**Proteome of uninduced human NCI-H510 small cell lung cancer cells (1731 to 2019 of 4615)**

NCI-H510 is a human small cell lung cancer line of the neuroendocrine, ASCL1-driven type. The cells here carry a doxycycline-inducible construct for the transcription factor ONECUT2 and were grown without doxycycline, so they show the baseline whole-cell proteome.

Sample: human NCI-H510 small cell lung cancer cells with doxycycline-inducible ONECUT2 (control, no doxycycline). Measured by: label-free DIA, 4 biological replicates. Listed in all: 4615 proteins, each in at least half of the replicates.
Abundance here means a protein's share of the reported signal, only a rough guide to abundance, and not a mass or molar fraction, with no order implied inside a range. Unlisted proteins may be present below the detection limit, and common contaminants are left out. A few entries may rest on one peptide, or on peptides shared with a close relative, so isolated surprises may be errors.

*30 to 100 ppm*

| gene name | description |
| --- | --- |
| AAR2 | Protein AAR2 homolog |
| ABHD16A | Phosphatidylserine lipase ABHD16A |
| ACOT13 | Acyl-coenzyme A thioesterase 13 |
| ACTR10 | Actin-related protein 10 |
| ACYP1 | Acylphosphatase-1 |
| AKAP1 | A-kinase anchor protein 1, mitochondrial |
| AKAP8L | A-kinase anchor protein 8-like |
| ALDH2 | Aldehyde dehydrogenase, mitochondrial |
| ANKS1B | Ankyrin repeat and sterile alpha motif domain-containing protein 1B |
| AP1M1 | AP-1 complex subunit mu-1 |
| ARL6IP1 | ADP-ribosylation factor-like protein 6-interacting protein 1 |
| ASAH1 | Acid ceramidase |
| ATIC | Bifunctional purine biosynthesis protein ATIC |
| ATL2 | Atlastin-2 |
| ATP2B1 | Plasma membrane calcium-transporting ATPase 1 |
| ATP2B2 | Plasma membrane calcium-transporting ATPase 2 |
| ATP5MF | ATP synthase F(0) complex subunit f, mitochondrial |
| ATP5MK | ATP synthase F(0) complex subunit k, mitochondrial |
| ATP6V1E1 | V-type proton ATPase subunit E 1 |
| ATPAF2 | ATP synthase mitochondrial F1 complex assembly factor 2 |
| BCKDHB | 2-oxoisovalerate dehydrogenase subunit beta, mitochondrial |
| BCR | Breakpoint cluster region protein |
| BPTF | Nucleosome-remodeling factor subunit BPTF |
| BRK1 | Protein BRICK1 |
| BSG | Basigin |
| C12orf57 | Protein C10 |
| CAPZA2 | F-actin-capping protein subunit alpha-2 |
| CARM1 | Histone-arginine methyltransferase CARM1 |
| CBL | E3 ubiquitin-protein ligase CBL |
| CCDC12 | Coiled-coil domain-containing protein 12 |
| CCDC86 | Coiled-coil domain-containing protein 86 |
| CCT3 | T-complex protein 1 subunit gamma |
| CD151 | CD151 antigen |
| CD59 | CD59 glycoprotein |
| CD63 | CD63 antigen |
| CDC20 | Cell division cycle protein 20 homolog |
| CDH1 | Cadherin-1 |
| CDIPT | CDP-diacylglycerol--inositol 3-phosphatidyltransferase |
| CDK1 | Cyclin-dependent kinase 1 |
| CENPF | Centromere protein F |
| CEP97 | Centrosomal protein of 97 kDa |
| CHCHD2 | Coiled-coil-helix-coiled-coil-helix domain-containing protein 2 |
| CHORDC1 | Cysteine and histidine-rich domain-containing protein 1 |
| CHRAC1 | Chromatin accessibility complex protein 1 |
| CKAP5 | Cytoskeleton-associated protein 5 |
| CNIH4 | Protein cornichon homolog 4 |
| COA1 | Cytochrome c oxidase assembly factor 1 homolog |
| COLGALT2 | Procollagen galactosyltransferase 2 |
| COPS4 | COP9 signalosome complex subunit 4 |
| COPS5 | COP9 signalosome complex subunit 5 |
| COX20 | Cytochrome c oxidase assembly protein COX20, mitochondrial |
| CRKL | Crk-like protein |
| CRTAP | Cartilage-associated protein |
| CSE1L | Exportin-2 |
| CTBS | Di-N-acetylchitobiase |
| CUL4A | Cullin-4A |
| CYB5B | Cytochrome b5 type B |
| DCUN1D1 | DCN1-like protein 1 |
| DDI2 | Protein DDI1 homolog 2 |
| DDT | D-dopachrome decarboxylase |
| DDX1 | ATP-dependent RNA helicase DDX1 |
| DDX20 | Probable ATP-dependent RNA helicase DDX20 |
| DKC1 | H/ACA ribonucleoprotein complex subunit DKC1 |
| DNAJB4 | DnaJ homolog subfamily B member 4 |
| DYNC1LI2 | Cytoplasmic dynein 1 light intermediate chain 2 |
| DYNLRB1 | Dynein light chain roadblock-type 1 |
| DYNLT1 | Dynein light chain Tctex-type 1 |
| EDC3 | Enhancer of mRNA-decapping protein 3 |
| EIF1AX | Eukaryotic translation initiation factor 1A, X-chromosomal |
| ELAVL1 | ELAV-like protein 1 |
| ELP3 | Elongator complex protein 3 |
| EMC7 | Endoplasmic reticulum membrane protein complex subunit 7 |
| ENPP4 | Bis(5'-adenosyl)-triphosphatase ENPP4 |
| ESPN | Espin |
| EXOC2 | Exocyst complex component 2 |
| EXOC3 | Exocyst complex component 3 |
| EXOC5 | Exocyst complex component 5 |
| EXOC7 | Exocyst complex component 7 |
| EXOC8 | Exocyst complex component 8 |
| EXOSC3 | Exosome complex component RRP40 |
| EXOSC7 | Exosome complex component RRP42 |
| FAR1 | Fatty acyl-CoA reductase 1 |
| FKBP9 | Peptidyl-prolyl cis-trans isomerase FKBP9 |
| FLAD1 | FAD synthase |
| FUBP1 | Far upstream element-binding protein 1 |
| FUCA1 | Tissue alpha-L-fucosidase |
| GADD45GIP1 | Large ribosomal subunit protein mL64 |
| GALNT7 | N-acetylgalactosaminyltransferase 7 |
| GCLM | Glutamate--cysteine ligase regulatory subunit |
| GHITM | Growth hormone-inducible transmembrane protein |
| GLA | Alpha-galactosidase A |
| GLUD1 | Glutamate dehydrogenase 1, mitochondrial |
| GMPPB | Mannose-1-phosphate guanylyltransferase catalytic subunit beta |
| GNB2 | Guanine nucleotide-binding protein G(I)/G(S)/G(T) subunit beta-2 |
| GNL1 | Guanine nucleotide-binding protein-like 1 |
| GNPNAT1 | Glucosamine 6-phosphate N-acetyltransferase |
| GPAA1 | GPI-anchor transamidase component GPAA1 |
| GPD1L | Glycerol-3-phosphate dehydrogenase 1-like protein |
| GPD2 | Glycerol-3-phosphate dehydrogenase, mitochondrial |
| GSS | Glutathione synthetase |
| GTPBP1 | GTP-binding protein 1 |
| H6PD | GDH/6PGL endoplasmic bifunctional protein |
| HADH | Hydroxyacyl-coenzyme A dehydrogenase, mitochondrial |
| HARS2 | Histidine--tRNA ligase, mitochondrial |
| HAT1 | Histone acetyltransferase type B catalytic subunit |
| HDHD3 | Haloacid dehalogenase-like hydrolase domain-containing protein 3 |
| HGH1 | Protein HGH1 homolog |
| HNRNPD | Heterogeneous nuclear ribonucleoprotein D0 |
| HNRNPDL | Heterogeneous nuclear ribonucleoprotein D-like |
| HSD17B11 | Estradiol 17-beta-dehydrogenase 11 |
| HSP90AB3P | Putative heat shock protein HSP 90-beta-3 |
| HSPBP1 | Hsp70-binding protein 1 |
| HTATSF1 | 17S U2 SnRNP complex component HTATSF1 |
| ICMT | Protein-S-isoprenylcysteine O-methyltransferase |
| IMMT | MICOS complex subunit MIC60 |
| IMPDH1 | Inosine-5'-monophosphate dehydrogenase 1 |
| INTS5 | Integrator complex subunit 5 |
| ISOC2 | Isochorismatase domain-containing protein 2 |
| ITGB1 | Integrin beta-1 |
| IWS1 | Protein IWS1 homolog |
| KDM5A | Lysine-specific demethylase 5A |
| KPNA6 | Importin subunit alpha-7 |
| LAD1 | Ladinin-1 |
| LAMTOR2 | Ragulator complex protein LAMTOR2 |
| LARS1 | Leucine--tRNA ligase, cytoplasmic |
| LIG3 | DNA ligase 3 |
| LLGL2 | LLGL scribble cell polarity complex component 2 |
| LSM12 | Protein LSM12 |
| LUC7L | Putative RNA-binding protein Luc7-like 1 |
| MAP2K1 | Dual specificity mitogen-activated protein kinase kinase 1 |
| MARCKS | Myristoylated alanine-rich C-kinase substrate |
| ME1 | NADP-dependent malic enzyme |
| MEAF6 | Chromatin modification-related protein MEAF6 |
| MED18 | Mediator of RNA polymerase II transcription subunit 18 |
| MED24 | Mediator of RNA polymerase II transcription subunit 24 |
| MFN2 | Mitofusin-2 |
| MIA3 | Transport and Golgi organization protein 1 homolog |
| MICOS10 | MICOS complex subunit MIC10 |
| MOB4 | MOB-like protein phocein |
| MPG | DNA-3-methyladenine glycosylase |
| MPRIP | Myosin phosphatase Rho-interacting protein |
| MRPL10 | Large ribosomal subunit protein uL10m |
| MRPL46 | Large ribosomal subunit protein mL46 |
| MRPL47 | Large ribosomal subunit protein uL29m |
| MRPL48 | Large ribosomal subunit protein mL48 |
| MRPS12 | Small ribosomal subunit protein uS12m |
| MRPS31 | Small ribosomal subunit protein mS31 |
| MRPS5 | Small ribosomal subunit protein uS5m |
| MRPS6 | Small ribosomal subunit protein bS6m |
| NAT10 | RNA cytidine acetyltransferase |
| NCK2 | Cytoplasmic protein NCK2 |
| NDUFA8 | NADH dehydrogenase [ubiquinone] 1 alpha subcomplex subunit 8 |
| NDUFAF2 | NADH dehydrogenase [ubiquinone] 1 alpha subcomplex assembly factor 2 |
| NDUFB1 | NADH dehydrogenase [ubiquinone] 1 beta subcomplex subunit 1 |
| NDUFB10 | NADH dehydrogenase [ubiquinone] 1 beta subcomplex subunit 10 |
| NDUFB11 | NADH dehydrogenase [ubiquinone] 1 beta subcomplex subunit 11, mitochondrial |
| NDUFS1 | NADH-ubiquinone oxidoreductase 75 kDa subunit, mitochondrial |
| NEK9 | Serine/threonine-protein kinase Nek9 |
| NELFCD | Negative elongation factor C/D |
| NEMF | Ribosome quality control complex subunit NEMF |
| NFYC | Nuclear transcription factor Y subunit gamma |
| NIT2 | Omega-amidase NIT2 |
| NOA1 | Nitric oxide-associated protein 1 |
| NOC4L | Nucleolar complex protein 4 homolog |
| NOL11 | Nucleolar protein 11 |
| NPC2 | NPC intracellular cholesterol transporter 2 |
| NPM3 | Nucleoplasmin-3 |
| NRAS | GTPase NRas |
| NSMCE3 | Non-structural maintenance of chromosomes element 3 homolog |
| OARD1 | ADP-ribose glycohydrolase OARD1 |
| OSBPL9 | Oxysterol-binding protein-related protein 9 |
| OVCA2 | Esterase OVCA2 |
| P3H1 | Prolyl 3-hydroxylase 1 |
| PAF1 | RNA polymerase II-associated factor 1 homolog |
| PALM2AKAP2 | PALM2-AKAP2 fusion protein |
| PAWR | PRKC apoptosis WT1 regulator protein |
| PCF11 | Pre-mRNA cleavage complex 2 protein Pcf11 |
| PCID2 | PCI domain-containing protein 2 |
| PCYOX1L | Prenylcysteine oxidase 1-like |
| PDCD2L | Programmed cell death protein 2-like |
| PDK3 | [Pyruvate dehydrogenase (acetyl-transferring)] kinase isozyme 3, mitochondrial |
| PDP1 | [Pyruvate dehydrogenase [acetyl-transferring]]-phosphatase 1, mitochondrial |
| PFDN5 | Prefoldin subunit 5 |
| PFKL | ATP-dependent 6-phosphofructokinase, liver type |
| PGM3 | Phosphoacetylglucosamine mutase |
| PGP | Glycerol-3-phosphate phosphatase |
| PHPT1 | 14 kDa phosphohistidine phosphatase |
| PIMREG | Protein PIMREG |
| PIP4P1 | Type 1 phosphatidylinositol 4,5-bisphosphate 4-phosphatase |
| PLS1 | Plastin-1 |
| PNMA1 | Paraneoplastic antigen Ma1 |
| POLR1E | DNA-directed RNA polymerase I subunit RPA49 |
| POLR2G | DNA-directed RNA polymerase II subunit RPB7 |
| POLR3B | DNA-directed RNA polymerase III subunit RPC2 |
| POTEI | POTE ankyrin domain family member I |
| PPAN | Suppressor of SWI4 1 homolog |
| PPIH | Peptidyl-prolyl cis-trans isomerase H |
| PPIL4 | Peptidyl-prolyl cis-trans isomerase-like 4 |
| PPM1A | Protein phosphatase 1A |
| PRKCI | Protein kinase C iota type |
| PROM1 | Prominin-1 |
| PSME3IP1 | PSME3-interacting protein |
| PURB | Transcriptional regulator protein Pur-beta |
| PVR | Poliovirus receptor |
| PYCR3 | Pyrroline-5-carboxylate reductase 3 |
| QDPR | Dihydropteridine reductase |
| QTRT1 | Queuine tRNA-ribosyltransferase catalytic subunit 1 |
| RAB11B | Ras-related protein Rab-11B |
| RAB13 | Ras-related protein Rab-13 |
| RABGGTB | Geranylgeranyl transferase type-2 subunit beta |
| RABL3 | Rab-like protein 3 |
| RAD23A | UV excision repair protein RAD23 homolog A |
| RALA | Ras-related protein Ral-A |
| RBM19 | Probable RNA-binding protein 19 |
| RBM42 | RNA-binding protein 42 |
| RBM8A | RNA-binding protein 8A |
| RBX1 | E3 ubiquitin-protein ligase RBX1 |
| RCC1L | RCC1-like G exchanging factor-like protein |
| RFT1 | Man(5)GlcNAc(2)-PP-dolichol translocation protein RFT1 |
| RHOT1 | Mitochondrial Rho GTPase 1 |
| RPIA | Ribose-5-phosphate isomerase |
| RPL26 | Large ribosomal subunit protein uL24 |
| RRP15 | RRP15-like protein |
| RSF1 | Remodeling and spacing factor 1 |
| RSL24D1 | Probable ribosome biogenesis protein RLP24 |
| SAE1 | SUMO-activating enzyme subunit 1 |
| SCLY | Selenocysteine lyase |
| SCO1 | Protein SCO1 homolog, mitochondrial |
| SENP3 | Sentrin-specific protease 3 |
| SESTD1 | SEC14 domain and spectrin repeat-containing protein 1 |
| SETD3 | Actin-histidine N-methyltransferase |
| SFXN2 | Sideroflexin-2 |
| SLC25A11 | Mitochondrial 2-oxoglutarate/malate carrier protein |
| SLC25A12 | Electrogenic aspartate/glutamate antiporter SLC25A12, mitochondrial |
| SLC25A21 | Mitochondrial 2-oxodicarboxylate carrier |
| SLC25A22 | Mitochondrial glutamate carrier 1 |
| SLC7A1 | High affinity cationic amino acid transporter 1 |
| SMARCA1 | SWI/SNF-related matrix-associated actin-dependent regulator of chromatin subfamily A member 1 |
| SMARCE1 | SWI/SNF-related matrix-associated actin-dependent regulator of chromatin subfamily E member 1 |
| SNAPIN | SNARE-associated protein Snapin |
| SNX5 | Sorting nexin-5 |
| SPIN1 | Spindlin-1 |
| SRCAP | Helicase SRCAP |
| SRPRA | Signal recognition particle receptor subunit alpha |
| STAU2 | Double-stranded RNA-binding protein Staufen homolog 2 |
| STEAP3 | Metalloreductase STEAP3 |
| STRA6 | Receptor for retinol uptake STRA6 |
| SUCLG2 | Succinate--CoA ligase [GDP-forming] subunit beta, mitochondrial |
| SUPT4H1 | Transcription elongation factor SPT4 |
| SURF1 | Surfeit locus protein 1 |
| SYPL1 | Synaptophysin-like protein 1 |
| TBCD | Tubulin-specific chaperone D |
| TFB2M | Dimethyladenosine transferase 2, mitochondrial |
| THUMPD3 | tRNA (guanine(6)-N(2))-methyltransferase THUMP3 |
| THYN1 | Thymocyte nuclear protein 1 |
| TIMM50 | Mitochondrial import inner membrane translocase subunit TIM50 |
| TMA7 | Translation machinery-associated protein 7 |
| TMED2 | Transmembrane emp24 domain-containing protein 2 |
| TMEM106B | Transmembrane protein 106B |
| TMEM263 | Transmembrane protein 263 |
| TMEM43 | Transmembrane protein 43 |
| TMX3 | Protein disulfide-isomerase TMX3 |
| TNPO1 | Transportin-1 |
| TOMM6 | Mitochondrial import receptor subunit TOM6 homolog |
| TOX4 | TOX high mobility group box family member 4 |
| TPPP | Tubulin polymerization-promoting protein |
| TRMT1 | tRNA (guanine(26)-N(2))-dimethyltransferase |
| TTC1 | Tetratricopeptide repeat protein 1 |
| TUBB3 | Tubulin beta-3 chain |
| TXLNA | Alpha-taxilin |
| UAP1 | UDP-N-acetylhexosamine pyrophosphorylase |
| UBE2G2 | Ubiquitin-conjugating enzyme E2 G2 |
| UBE4A | Ubiquitin conjugation factor E4 A |
| UBXN6 | UBX domain-containing protein 6 |
| UBXN7 | UBX domain-containing protein 7 |
| UFM1 | Ubiquitin-fold modifier 1 |
| UMPS | Uridine 5'-monophosphate synthase |
| UTP3 | Something about silencing protein 10 |
| VAPB | Vesicle-associated membrane protein-associated protein B/C |
| VPS13C | Intermembrane lipid transfer protein VPS13C |
| VPS25 | Vacuolar protein-sorting-associated protein 25 |
| VPS28 | Vacuolar protein sorting-associated protein 28 homolog |
| WDR11 | WD repeat-containing protein 11 |
| WDR33 | pre-mRNA 3' end processing protein WDR33 |
| YEATS4 | YEATS domain-containing protein 4 |
| YIPF3 | Protein YIPF3 |
| YTHDF2 | YTH domain-containing family protein 2 |
| ZBTB7B | Zinc finger and BTB domain-containing protein 7B |
| ZNF687 | Zinc finger protein 687 |